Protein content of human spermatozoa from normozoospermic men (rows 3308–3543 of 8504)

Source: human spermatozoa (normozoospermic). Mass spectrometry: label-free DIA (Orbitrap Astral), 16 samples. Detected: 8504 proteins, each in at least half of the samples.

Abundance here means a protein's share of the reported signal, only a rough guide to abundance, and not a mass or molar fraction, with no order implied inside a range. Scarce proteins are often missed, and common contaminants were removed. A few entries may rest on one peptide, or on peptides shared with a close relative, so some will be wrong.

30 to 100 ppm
A-kinase anchor protein 1, mitochondrial (AKAP1) [Q92667]
Probable cysteine--tRNA ligase, mitochondrial (CARS2) [Q9HA77]
CEP295 N-terminal-like protein (CEP295NL) [Q96MC4]
Elongator complex protein 5 (ELP5) [Q8TE02]
Protein FAM177A1 (FAM177A1) [Q8N128]
Protein FAM241B (FAM241B) [Q96D05]
N-acetylgalactosamine-6-sulfatase (GALNS) [P34059]
Golgi-associated RAB2 interactor protein 5A (GARIN5A) [Q6IPT2]
ADP-ribosylation factor-binding protein GGA2 (GGA2) [Q9UJY4]
Biotin--protein ligase (HLCS) [P50747]
Integrin alpha-E (ITGAE) [P38570]
Lysosomal acid lipase/cholesteryl ester hydrolase (LIPA) [P38571]
Lysyl oxidase homolog 4 (LOXL4) [Q96JB6]
Protein kinase C and casein kinase substrate in neurons protein 2 (PACSIN2) [Q9UNF0]
Programmed cell death protein 10 (PDCD10) [Q9BUL8]
Pyroglutamyl-peptidase 1 (PGPEP1) [Q9NXJ5]
Piercer of microtubule wall 2 protein (PIERCE2) [H3BRN8]
Phospholipid scramblase 1 (PLSCR1) [O15162]
Protein phosphatase 1 regulatory subunit 36 (PPP1R36) [Q96LQ0]
Serine/threonine-protein phosphatase 2A 55 kDa regulatory subunit B gamma isoform (PPP2R2C) [Q9Y2T4]
Polypyrimidine tract-binding protein 3 (PTBP3) [O95758]
Ras-related protein Rab-35 (RAB35) [Q15286]
Large ribosomal subunit protein eL36 (RPL36) [Q9Y3U8]
Small ribosomal subunit protein eS17 (RPS17) [P08708]
Ras-related GTP-binding protein C (RRAGC) [Q9HB90]
Histone deacetylase complex subunit SAP18 (SAP18) [O00422]
Serpin H1 (SERPINH1) [P50454]
Probable proton-coupled zinc antiporter SLC30A3 (SLC30A3) [Q99726]
Sperm acrosome membrane-associated protein 6 (SPACA6) [W5XKT8]
Signal-transducing adaptor protein 2 (STAP2) [Q9UGK3]
TBC1 domain family member 23 (TBC1D23) [Q9NUY8]
TBC1 domain family member 9B (TBC1D9B) [Q66K14]
Trans-Golgi network integral membrane protein 2 (TGOLN2) [O43493]
Voltage-gated chloride channel TMC4 (TMC4) [Q7Z404]
Torsin-1B (TOR1B) [O14657]
Tubulin polyglutamylase TTLL11 (TTLL11) [Q8NHH1]
Gamma-tubulin complex component 3 (TUBGCP3) [Q96CW5]
Ubiquitin-conjugating enzyme E2 L5 (UBE2L5) [A0A1B0GUS4]
WD repeat-containing protein 54 (WDR54) [Q9H977]
WD repeat-containing protein WRAP73 (WRAP73) [Q9P2S5]
Protein YIPF5 (YIPF5) [Q969M3]
Zinc finger CCCH domain-containing protein 7B (ZC3H7B) [Q9UGR2]

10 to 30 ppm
Lysophosphatidylserine lipase ABHD12 (ABHD12) [Q8N2K0]
Monoacylglycerol lipase ABHD2 (ABHD2) [P08910]
BRISC complex subunit Abraxas 2 (ABRAXAS2) [Q15018]
3-ketoacyl-CoA thiolase, peroxisomal (ACAA1) [P09110]
Angiotensin-converting enzyme 2 (ACE2) [Q9BYF1]
Malonate--CoA ligase ACSF3, mitochondrial (ACSF3) [Q4G176]
Alpha-adducin (ADD1) [P35611]
Acireductone dioxygenase (ADI1) [Q9BV57]
Adipogenesis regulatory factor (ADIRF) [Q15847]
ATPase family gene 2 protein homolog B (AFG2B) [Q9BVQ7]
1-acyl-sn-glycerol-3-phosphate acyltransferase alpha (AGPAT1) [Q99943]
Ankyrin repeat domain-containing protein 13A (ANKRD13A) [Q8IZ07]
AP-1 complex subunit sigma-1A (AP1S1) [P61966]
Aquaporin-2 (AQP2) [P41181]
Rho GTPase-activating protein 15 (ARHGAP15) [Q53QZ3]
Rho GTPase-activating protein 6 (ARHGAP6) [O43182]
Activating signal cointegrator 1 complex subunit 3 (ASCC3) [Q8N3C0]
Aspartoacylase (ASPA) [P45381]
Autophagy-related protein 101 (ATG101) [Q9BSB4]
ATP synthase F(1) complex subunit epsilon, mitochondrial (ATP5F1E/ATP5F1EP2) [P56381]
Phospholipid-transporting ATPase IC (ATP8B1) [O43520]
Azurocidin (AZU1) [P20160]
BAR/IMD domain-containing adapter protein 2 (BAIAP2) [Q9UQB8]
BBSome complex member BBS7 (BBS7) [Q8IWZ6]
UPF0696 protein C11orf68 (C11orf68) [Q9H3H3]
Soluble calcium-activated nucleotidase 1 (CANT1) [Q8WVQ1]
Coiled-coil domain-containing protein 60 (CCDC60) [Q8IWA6]
Coiled-coil domain-containing protein 77 (CCDC77) [Q9BR77]
Coiled-coil domain-containing protein 91 (CCDC91) [Q7Z6B0]
CCN family member 1 (CCN1) [O00622]
CDP-diacylglycerol--inositol 3-phosphatidyltransferase (CDIPT) [O14735]
Cyclin-dependent kinase 18 (CDK18) [Q07002]
Cell adhesion molecule CEACAM5 (CEACAM5) [P06731]
Protein CEBPZOS (CEBPZOS) [A8MTT3]
Centrosomal protein of 95 kDa (CEP95) [Q96GE4]
Cilia- and flagella-associated protein 68 (CFAP68) [Q9H5F2]
Cingulin-like protein 1 (CGNL1) [Q0VF96]
Choline/ethanolamine kinase (CHKB) [Q9Y259]
Charged multivesicular body protein 1a (CHMP1A) [Q9HD42]
CBY1-interacting BAR domain-containing protein 1 (CIBAR1) [A1XBS5]
Cleavage and polyadenylation specificity factor subunit 3 (CPSF3) [Q9UKF6]
Cysteine-rich protein 1 (CRIP1) [P50238]
Adapter molecule crk (CRK) [P46108]
Cartilage-associated protein (CRTAP) [O75718]
Cancer/testis antigen family 47 member B1 (CT47B1) [P0C2W7]
C-terminal-binding protein 1 (CTBP1) [Q13363]
Src substrate cortactin (CTTN) [Q14247]
Cubilin (CUBN) [O60494]
Cullin-4A (CUL4A) [Q13619]
DDB1- and CUL4-associated factor 10 (DCAF10) [Q5QP82]
N(G),N(G)-dimethylarginine dimethylaminohydrolase 1 (DDAH1) [O94760]
Epithelial discoidin domain-containing receptor 1 (DDR1) [Q08345]
Probable ATP-dependent RNA helicase DDX5 (DDX5) [P17844]
Defensin beta 118 (DEFB118) [Q96PH6]
Protein DGCR6L (DGCR6L) [Q9BY27]
Protein diaphanous homolog 2 (DIAPH2) [O60879]
Putative C-mannosyltransferase DPY19L2P1 (DPY19L2P1) [Q6NXN4]
Dual specificity protein phosphatase 21 (DUSP21) [Q9H596]
Dual specificity protein phosphatase 3 (DUSP3) [P51452]
Double homeobox protein A (DUXA/DUX1/DUX4L2/…) [A6NLW8]
Enhancer of mRNA-decapping protein 4 (EDC4) [Q6P2E9]
Pro-epidermal growth factor (EGF) [P01133]
EH domain-binding protein 1-like protein 1 (EHBP1L1) [Q8N3D4]
EARP and GARP complex-interacting protein 1 (EIPR1) [Q53HC9]
Neutrophil elastase (ELANE) [P08246]
Engulfment and cell motility protein 2 (ELMO2) [Q96JJ3]
Epidermal growth factor receptor substrate 15-like 1 (EPS15L1) [Q9UBC2]
Ethanolamine kinase 1 (ETNK1) [Q9HBU6]
Limbin (EVC2) [Q86UK5]
Envoplakin (EVPL) [Q92817]
Protein FAM187B (FAM187B) [Q17R55]
Ferredoxin-2, mitochondrial (FDX2) [Q6P4F2]
Flagellum-associated coiled-coil domain-containing protein 1 (FLACC1) [Q96Q35]
Protein FMC1 homolog (FMC1) [Q96HJ9]
Ferritin light chain (FTL) [P02792]
G antigen 2B/2C (GAGE2B/GAGE13/GAGE2A/…) [Q13066]
Glucose-fructose oxidoreductase domain-containing protein 2 (GFOD2) [Q3B7J2]
ARF GTPase-activating protein GIT1 (GIT1) [Q9Y2X7]
HBS1-like protein (HBS1L) [Q9Y450]
HEAT repeat-containing protein 5B (HEATR5B) [Q9P2D3]
HLA class I histocompatibility antigen, C alpha chain (HLA-C) [P10321]
High mobility group protein B4 (HMGB4) [Q8WW32]
Heterogeneous nuclear ribonucleoprotein A1 (HNRNPA1) [P09651]
Heterogeneous nuclear ribonucleoprotein L (HNRNPL) [P14866]
Hippocalcin-like protein 1 (HPCAL1) [P37235]
BLOC-3 complex member HPS1 (HPS1) [Q92902]
Estradiol 17-beta-dehydrogenase 11 (HSD17B11) [Q8NBQ5]
Intraflagellar transport protein 25 homolog (IFT25) [Q9Y547]
Indian hedgehog protein (IHH) [Q14623]
Zinc finger protein Aiolos (IKZF3) [Q9UKT9]
Inositol hexakisphosphate kinase 1 (IP6K1) [Q92551]
Inositol 1,4,5-trisphosphate receptor-interacting protein-like 1 (ITPRIPL1) [Q6GPH6]
Katanin p80 WD40 repeat-containing subunit B1 (KATNB1) [Q9BVA0]
Kinesin-associated protein 3 (KIFAP3) [Q92845]
Kinesin light chain 1 (KLC1) [Q07866]
Leucine--tRNA ligase, mitochondrial (LARS2) [Q15031]
LIM and senescent cell antigen-like-containing domain protein 1 (LIMS1) [P48059]
Protein lin-7 homolog C (LIN7C) [Q9NUP9]
Lysosomal cobalamin transport escort protein LMBD1 (LMBRD1) [Q9NUN5]
Leucine-rich repeat-containing protein 1 (LRRC1) [Q9BTT6]
U6 snRNA-associated Sm-like protein LSm6 (LSM6) [P62312]
Microtubule-actin cross-linking factor 1, isoforms 1/2/3/4/5 (MACF1) [Q9UPN3]
Protein mago nashi homolog 2 (MAGOHB) [Q96A72]
Alpha-mannosidase 2 (MAN2A1) [Q16706]
Alpha-mannosidase 2x (MAN2A2) [P49641]
Mitogen-activated protein kinase 13 (MAPK13) [O15264]
Matrin-3 (MATR3) [P43243]
Membrane-bound acylglycerophosphatidylinositol O-acyltransferase MBOAT7 (MBOAT7) [Q96N66]
Meiosis-specific coiled-coil domain-containing protein MEIOC (MEIOC) [A2RUB1]
Glutathione S-transferase 3, mitochondrial (MGST3) [O14880]
E3 ubiquitin-protein ligase makorin-2 (MKRN2) [Q9H000]
Myeloid cell nuclear differentiation antigen (MNDA) [P41218]
MOB kinase activator 3A (MOB3A) [Q96BX8]
MORN repeat-containing protein 5 (MORN5) [Q5VZ52]
5-formyltetrahydrofolate cyclo-ligase (MTHFS) [P49914]
Myb-binding protein 1A (MYBBP1A) [Q9BQG0]
Unconventional myosin-Id (MYO1D) [O94832]
Serine/threonine-protein kinase Nek7 (NEK7) [Q8TDX7]
NACHT, LRR and PYD domains-containing protein 2 (NLRP2) [Q9NX02]
Nucleolar protein 3 (NOL3) [O60936]
NPC intracellular cholesterol transporter 1 (NPC1) [O15118]
NAD(P)H dehydrogenase [quinone] 1 (NQO1) [P15559]
Ornithine aminotransferase, mitochondrial (OAT) [P04181]
Protein odr-4 homolog (ODR4) [Q5SWX8]
Metalloendopeptidase OMA1, mitochondrial (OMA1) [Q96E52]
tRNA N6-adenosine threonylcarbamoyltransferase (OSGEP) [Q9NPF4]
Immunoglobulin alpha-2 heavy chain (P0DOX2)
Protein PALS1 (PALS1) [Q8N3R9]
PAS domain-containing serine/threonine-protein kinase (PASK) [Q96RG2]
Pyruvate carboxylase, mitochondrial (PC) [P11498]
Pericentriolar material 1 protein (PCM1) [Q15154]
Proliferating cell nuclear antigen (PCNA) [P12004]
High affinity cAMP-specific and IBMX-insensitive 3',5'-cyclic phosphodiesterase 8A (PDE8A) [O60658]
Phosphatidylethanolamine N-methyltransferase (PEMT) [Q9UBM1]
Peroxisomal targeting signal 1 receptor (PEX5) [P50542]
Phosphatidylinositol 4-kinase alpha (PI4KA) [P42356]
Piwi-like protein 1 (PIWIL1) [Q96J94]
Multifunctional procollagen lysine hydroxylase and glycosyltransferase LH3 (PLOD3) [O60568]
Protein phosphatase 1F (PPM1F) [P49593]
Prolargin (PRELP) [P51888]
Protein kinase C iota type (PRKCI) [P41743]
Phosphatidylserine synthase 1 (PTDSS1) [P48651]
Tyrosine-protein phosphatase non-receptor type 11 (PTPN11) [Q06124]
Ras-related protein Rab-21 (RAB21) [Q9UL25]
Ras-related protein Rab-23 (RAB23) [Q9ULC3]
Rab-like protein 6 (RABL6) [Q3YEC7]
Ras-related protein Rap-1A (RAP1A) [P62834]
Rap1 GTPase-activating protein 1 (RAP1GAP) [P47736]
Serine hydrolase RBBP9 (RBBP9) [O75884]
RNA-binding motif protein, X chromosome (RBMX) [P38159]
Calcipressin-1 (RCAN1) [P53805]
E3 ubiquitin-protein ligase RNF114 (RNF114) [Q9Y508]
Protein rogdi homolog (ROGDI) [Q9GZN7]
RUN and FYVE domain-containing protein 2 (RUFY2) [Q8WXA3]
Protein S100-P (S100P) [P25815]
Deoxynucleoside triphosphate triphosphohydrolase SAMHD1 (SAMHD1) [Q9Y3Z3]
Protein transport protein Sec16A (SEC16A) [O15027]
Thioredoxin reductase-like selenoprotein T (SELENOT) [P62341]
Splicing factor 3B subunit 2 (SF3B2) [Q13435]
Sideroflexin-3 (SFXN3) [Q9BWM7]
NAD-dependent protein deacylase sirtuin-5, mitochondrial (SIRT5) [Q9NXA8]
Long-chain fatty acid transport protein 2 (SLC27A2) [O14975]
Sphingomyelin phosphodiesterase (SMPD1) [P17405]
Smoothelin-like protein 2 (SMTNL2) [Q2TAL5]
Sorting nexin-3 (SNX3) [O60493]
Putative protein SPATA31F2P (SPATA31F2P) [Q63HN1]
Signal recognition particle subunit SRP72 (SRP72) [O76094]
Serine/arginine-rich splicing factor 3 (SRSF3) [P84103]
STAM-binding protein (STAMBP) [O95630]
Testis-expressed protein 52 (TEX52) [A6NCN8]
Testis-expressed protein 53 (TEX53) [A0A1B0GU33]
Transferrin receptor protein 1 (TFRC) [P02786]
Acyl-coenzyme A thioesterase THEM4 (THEM4) [Q5T1C6]
Fructose-2,6-bisphosphatase TIGAR (TIGAR) [Q9NQ88]
Protein lifeguard 3 (TMBIM1) [Q969X1]
Protein kish-B (TMEM167B) [Q9NRX6]
Transmembrane protein 185A (TMEM185A/TMEM185B) [Q8NFB2]
Thioredoxin-related transmembrane protein 2 (TMX2) [Q9Y320]
TP53-target gene 5 protein (TP53TG5) [Q9Y2B4]
Tumor suppressor candidate 2 (TUSC2) [O75896]
Protein unc-119 homolog B (UNC119B) [A6NIH7]
Ubiquitin-related modifier 1 (URM1) [Q9BTM9]
Ubiquitin carboxyl-terminal hydrolase 15 (USP15) [Q9Y4E8]
Ubiquitin carboxyl-terminal hydrolase 24 (USP24) [Q9UPU5]
Vesicle-associated membrane protein 7 (VAMP7) [P51809]
Deubiquitinating protein VCPIP1 (VCPIP1) [Q96JH7]
Vacuolar protein sorting-associated protein 4A (VPS4A) [Q9UN37]
Vacuolar protein sorting-associated protein 8 homolog (VPS8) [Q8N3P4]
WD repeat-containing protein 7 (WDR7) [Q9Y4E6]
WD repeat-containing protein 93 (WDR93) [Q6P2C0]
Tyrosine-protein kinase Yes (YES1) [P07947]
Zinc finger and BTB domain-containing protein 43 (ZBTB43) [O43298]
Zinc finger protein ZPR1 (ZPR1) [O75312]
Zinc finger ZZ-type and EF-hand domain-containing protein 1 (ZZEF1) [O43149]